**LDHD lactate dehydrogenase D, Equus caballus [ENSECAP00000008352]**

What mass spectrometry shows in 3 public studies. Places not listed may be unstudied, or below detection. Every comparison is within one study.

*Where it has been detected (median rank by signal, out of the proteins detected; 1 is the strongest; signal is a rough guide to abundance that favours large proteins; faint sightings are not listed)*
• right ventricle — #250 of 4600 (1 study)
• right atrium — #250 of 3900 (2 studies, 240 to 260)
• left ventricle — #250 of 3600 (2 studies, 220 to 280)
• left atrium — #270 of 3100 (3 studies, 240 to 280)